**mrpl-35 Large ribosomal subunit protein bL35m, Caenorhabditis elegans**

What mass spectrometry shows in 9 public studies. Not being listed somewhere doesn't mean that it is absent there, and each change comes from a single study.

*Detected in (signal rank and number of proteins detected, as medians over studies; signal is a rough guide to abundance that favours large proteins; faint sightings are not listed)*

whole animal | #1800 of 4700 (2 studies, 1400 to 2100)
whole body | #2100 of 5200 (5 studies, 2000 to 2400)
young adult | #2300 of 4900 (1 study)
whole organism | #2300 of 3800 (1 study)
L4 larva | #2900 of 6000 (1 study)

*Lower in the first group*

day 5 vs day 1 of adulthood, wild type — whole adult C. elegans worms — 3.2-fold (n=4)